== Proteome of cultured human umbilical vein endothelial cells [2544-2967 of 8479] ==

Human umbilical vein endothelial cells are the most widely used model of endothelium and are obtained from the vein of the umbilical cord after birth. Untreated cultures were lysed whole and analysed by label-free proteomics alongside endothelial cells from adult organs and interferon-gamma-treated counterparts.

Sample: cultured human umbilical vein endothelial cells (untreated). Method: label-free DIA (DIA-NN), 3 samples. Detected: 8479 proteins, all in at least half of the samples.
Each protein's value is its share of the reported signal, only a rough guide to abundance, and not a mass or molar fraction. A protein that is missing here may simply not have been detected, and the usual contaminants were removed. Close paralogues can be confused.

* ATG4B  40 ppm
* PKIG  40 ppm
* NOL4L  40 ppm
* ARHGEF7  40 ppm
* NOSIP  40 ppm
* PCID2  40 ppm
* CHERP  40 ppm
* SHOC2  40 ppm
* DERPC  40 ppm
* TEK  40 ppm
* GAK  40 ppm
* TMEM97  40 ppm
* BID  40 ppm
* MRPL43  40 ppm
* ZC3HAV1  40 ppm
* TRIP6  40 ppm
* WDR82  40 ppm
* WASL  40 ppm
* TMPO  40 ppm
* TPD52  40 ppm
* SRPK1  40 ppm
* DDI2  40 ppm
* COPG2  40 ppm
* SMARCC2  40 ppm
* MAP1LC3B2/MAP1LC3B  40 ppm
* DPP9  40 ppm
* ATP6V1H  40 ppm
* PWP1  40 ppm
* PRKRA  40 ppm
* PWP2  40 ppm
* MTX2  40 ppm
* IWS1  40 ppm
* MTMR6  40 ppm
* SMARCD2  40 ppm
* DNAJC7  40 ppm
* WDR36  40 ppm
* HMCN1  40 ppm
* C11orf54  40 ppm
* RNMT  39 ppm
* ECI2  39 ppm
* CDC73  39 ppm
* ADAMTS1  39 ppm
* ARFGAP3  39 ppm
* KANK3  39 ppm
* FHIP2A  39 ppm
* BICD2  39 ppm
* PGGT1B  39 ppm
* CTPS2  39 ppm
* SAR1B  39 ppm
* VTI1B  39 ppm
* SLC25A13  39 ppm
* SYNJ2BP  39 ppm
* COMMD9  39 ppm
* GMPR  39 ppm
* NUDT9  39 ppm
* ARID4B  39 ppm
* NSA2  39 ppm
* DIS3  39 ppm
* DNM3  39 ppm
* PVR  39 ppm
* FOCAD  39 ppm
* NDUFA7  39 ppm
* RPP25  39 ppm
* ALDOC  39 ppm
* EML4  39 ppm
* UBXN4  39 ppm
* TRMT10C  39 ppm
* TBC1D4  39 ppm
* PRKAA1  39 ppm
* EMC8  39 ppm
* RNF20  39 ppm
* MRPS25  39 ppm
* CCDC25  39 ppm
* AASDHPPT  39 ppm
* DPP4  39 ppm
* THOC1  39 ppm
* MRPL47  39 ppm
* MACROD1  39 ppm
* THSD4  39 ppm
* PMPCA  39 ppm
* KDM3B  39 ppm
* UAP1  39 ppm
* TP53RK  38 ppm
* EIF2B2  38 ppm
* PRKAR2B  38 ppm
* NFU1  38 ppm
* ARL6IP4  38 ppm
* NXF1  38 ppm
* MAOA  38 ppm
* TMEM256  38 ppm
* MICOS10  38 ppm
* APLP2  38 ppm
* NUP58  38 ppm
* LDAH  38 ppm
* UBE2L6  38 ppm
* EXOC8  38 ppm
* LYN  38 ppm
* RDH11  38 ppm
* COMMD10  38 ppm
* GGT5  38 ppm
* CNPY4  38 ppm
* ARGLU1  38 ppm
* POLR2I  38 ppm
* ZNF185  38 ppm
* WASH3P/WASH2P  38 ppm
* ICMT  38 ppm
* CDK5RAP3  38 ppm
* ARHGEF2  38 ppm
* CIAO1  38 ppm
* PPFIBP1  38 ppm
* C19orf53  38 ppm
* ATG3  38 ppm
* NDUFA6  38 ppm
* IMP4  38 ppm
* CDC42EP1  38 ppm
* SLC25A10  38 ppm
* PPP1R8  38 ppm
* TRIP12  38 ppm
* PSME3IP1  38 ppm
* BCAS2  38 ppm
* RNF213  38 ppm
* UNC119  38 ppm
* ETV6  38 ppm
* MRPL1  38 ppm
* NOP10  38 ppm
* ME1  38 ppm
* LYPLAL1  38 ppm
* PURB  38 ppm
* SMARCA4  38 ppm
* MICAL3  38 ppm
* EXOSC8  38 ppm
* SMNDC1  37 ppm
* EXOSC3  37 ppm
* MRPL23  37 ppm
* SCFD1  37 ppm
* EDNRB  37 ppm
* ABCF3  37 ppm
* TMEM214  37 ppm
* UBE2G2  37 ppm
* HIP1  37 ppm
* PTPN23  37 ppm
* TSNAX  37 ppm
* MRPL55  37 ppm
* RCL1  37 ppm
* LMAN2L  37 ppm
* CAV2  37 ppm
* NPEPL1  37 ppm
* PIGT  37 ppm
* SH3GLB2  37 ppm
* OSBPL8  37 ppm
* PRRC2C  37 ppm
* RBFOX2  37 ppm
* NUDT3  37 ppm
* MAP7D1  37 ppm
* GOLIM4  37 ppm
* COMMD2  37 ppm
* HIBADH  37 ppm
* DDX24  37 ppm
* BYSL  37 ppm
* COMMD1  37 ppm
* NAPG  37 ppm
* POFUT2  37 ppm
* SHC1  37 ppm
* HDHD5  37 ppm
* ANO10  37 ppm
* SCAMP2  37 ppm
* XPO7  37 ppm
* C8orf82  37 ppm
* HMGCL  37 ppm
* MRI1  37 ppm
* SIRPA  37 ppm
* NFKB2  37 ppm
* TSSC4  37 ppm
* PCCA  36 ppm
* WDR12  36 ppm
* MYO5B/MYO5A  36 ppm
* SLC44A1  36 ppm
* GCLM  36 ppm
* BCL2L13  36 ppm
* ACTBL2  36 ppm
* NUP35  36 ppm
* DOCK7  36 ppm
* BABAM2  36 ppm
* GJA1  36 ppm
* GASK1B  36 ppm
* GSTM2  36 ppm
* KIFBP  36 ppm
* ARMCX3  36 ppm
* DOCK6  36 ppm
* PIK3C2A  36 ppm
* ECD  36 ppm
* ATXN7L3B  36 ppm
* PIN4  36 ppm
* WDFY1  36 ppm
* SMAD1/SMAD5  36 ppm
* BAG5  36 ppm
* SEPTIN6  36 ppm
* AHCYL1  36 ppm
* AKT1S1  36 ppm
* WDR43  36 ppm
* TBC1D22A  36 ppm
* GNB4  36 ppm
* DTD1  36 ppm
* PDE12  36 ppm
* IDO1  36 ppm
* GIPC1  36 ppm
* WIPF2  36 ppm
* CHMP6  36 ppm
* NELFCD  36 ppm
* AAAS  36 ppm
* JCAD  36 ppm
* FLT1  36 ppm
* SNX27  36 ppm
* CLIP1  36 ppm
* FAM50A  36 ppm
* FUNDC2  36 ppm
* MYZAP  36 ppm
* SUOX  36 ppm
* DNAAF5  36 ppm
* LUC7L  36 ppm
* TRAPPC2L  36 ppm
* STRIP1  36 ppm
* VPS11  36 ppm
* FKBP14  36 ppm
* IFT27  36 ppm
* LCMT1  36 ppm
* MRPL13  36 ppm
* NRBP1  36 ppm
* CBR3  36 ppm
* EML3  35 ppm
* MRPS6  35 ppm
* ZNF598  35 ppm
* SMPD1  35 ppm
* DNAJA3  35 ppm
* STX4  35 ppm
* MPHOSPH10  35 ppm
* MICOS13  35 ppm
* ZNF638  35 ppm
* TRRAP  35 ppm
* EXOC5  35 ppm
* GNG11  35 ppm
* PBXIP1  35 ppm
* PLEKHO2  35 ppm
* OSBPL9  35 ppm
* THOC6  35 ppm
* PARP4  35 ppm
* EXOSC4  35 ppm
* FNDC3A  35 ppm
* WASHC3  35 ppm
* HINT2  35 ppm
* ARIH1  35 ppm
* IVD  35 ppm
* SLC35B2  35 ppm
* RNF181  35 ppm
* EMC4  35 ppm
* RABL6  35 ppm
* STRN4  35 ppm
* COL8A1  35 ppm
* EFNB1  35 ppm
* NEDD4L  35 ppm
* CPSF1  35 ppm
* METTL26  35 ppm
* EPHB4  35 ppm
* SLC12A9  35 ppm
* PUM1  35 ppm
* NOL9  35 ppm
* UBXN7  35 ppm
* RBMS2  35 ppm
* TPMT  35 ppm
* IRAK3  35 ppm
* NAPRT  35 ppm
* CEBPZ  35 ppm
* NDUFS4  35 ppm
* MYO1E  35 ppm
* SCLY  35 ppm
* NIT1  35 ppm
* BUD31  35 ppm
* SERF2  35 ppm
* BCL10  34 ppm
* ACTR10  34 ppm
* GOLGA3  34 ppm
* DDX47  34 ppm
* GOSR1  34 ppm
* RAB33B  34 ppm
* COMMD7  34 ppm
* ATP13A1  34 ppm
* CD2AP  34 ppm
* PLD1  34 ppm
* OPA1  34 ppm
* SUMF1  34 ppm
* SNRNP27  34 ppm
* SMAP1  34 ppm
* EXOC6  34 ppm
* WBP2  34 ppm
* PRKAG1  34 ppm
* NUDT4B/NUDT11/NUDT4  34 ppm
* MTA1  34 ppm
* ARHGAP29  34 ppm
* GUK1  34 ppm
* PIGS  34 ppm
* MRPL53  34 ppm
* HYAL2  34 ppm
* PDPR  34 ppm
* RPRD1B  34 ppm
* RPL7L1  34 ppm
* PRRC2B  34 ppm
* ATP6V1D  34 ppm
* RFTN1  34 ppm
* CLPP  34 ppm
* SCYL1  34 ppm
* CADM4  34 ppm
* PITHD1  34 ppm
* SEC14L2  34 ppm
* PYM1  34 ppm
* STAM2  34 ppm
* TBL2  34 ppm
* TKFC  34 ppm
* SHROOM4  34 ppm
* CHRAC1  34 ppm
* DOHH  34 ppm
* ZNF579  34 ppm
* XAB2  34 ppm
* PRPF38B  34 ppm
* DHX37  34 ppm
* DENND10  34 ppm
* KRR1  34 ppm
* TTC38  34 ppm
* SENP3  34 ppm
* MCU  34 ppm
* HSPA12B  34 ppm
* SULT1B1  34 ppm
* ARFGAP1  34 ppm
* NUDT14  34 ppm
* DHX8  34 ppm
* TIMM9  34 ppm
* MRPL58  34 ppm
* ATXN2  34 ppm
* NOL11  34 ppm
* DGKA  34 ppm
* SMC4  34 ppm
* CPTP  34 ppm
* GTF2F1  34 ppm
* CCNY  34 ppm
* NDUFS6  34 ppm
* ALDH4A1  34 ppm
* GNPDA2  34 ppm
* CSTF1  34 ppm
* ITPR3  33 ppm
* RBM10  33 ppm
* MRPS7  33 ppm
* PRP4K  33 ppm
* ZNF512  33 ppm
* CWF19L1  33 ppm
* ARFIP1  33 ppm
* HLA-B  33 ppm
* CSTF2T  33 ppm
* MAK16  33 ppm
* ATP5IF1  33 ppm
* LAS1L  33 ppm
* EXOSC9  33 ppm
* VPS26B  33 ppm
* YME1L1  33 ppm
* MRPS17  33 ppm
* LPCAT1  33 ppm
* DCTD  33 ppm
* OCIAD2  33 ppm
* MRPL16  33 ppm
* GNA13  33 ppm
* PLA2G15  33 ppm
* MSH2  33 ppm
* CDC42EP2  33 ppm
* BCCIP  33 ppm
* YIPF5  33 ppm
* EMC6  33 ppm
* CRELD2  33 ppm
* MARVELD1  33 ppm
* SMARCB1  33 ppm
* DRG2  33 ppm
* AP1G2  33 ppm
* HK2  33 ppm
* CDK17  33 ppm
* SMC2  33 ppm
* UBR5  33 ppm
* RSRC2  33 ppm
* ENPP4  33 ppm
* TCAF2  33 ppm
* ARSB  33 ppm
* DHRS4  33 ppm
* CUL5  33 ppm
* XPO5  33 ppm
* UBE3C  33 ppm
* FUT11  33 ppm
* NDUFB7  33 ppm
* MRPS23  33 ppm
* GRSF1  33 ppm
* TTYH3  33 ppm
* CHID1  33 ppm
* SPAG9  33 ppm
* RPS6KA3  33 ppm
* CD40  33 ppm
* ADAM15  33 ppm
* INTS10  33 ppm
* UBE2A  33 ppm
* WASHC5  32 ppm
* M6PR  32 ppm
* ROCK2  32 ppm
* PALLD  32 ppm
* RPF2  32 ppm
* VPS28  32 ppm
* PTCD3  32 ppm
* MRPL54  32 ppm
* DIAPH2  32 ppm
* ITGA3  32 ppm
* LRCH3  32 ppm
* ATXN3  32 ppm
* TCEAL1  32 ppm
* CAMK2G  32 ppm
* POLR2H  32 ppm
* SNX4  32 ppm
* TM9SF1  32 ppm
* SDF2L1  32 ppm
* FILIP1L  32 ppm
* MRPL40  32 ppm
* RETREG3  32 ppm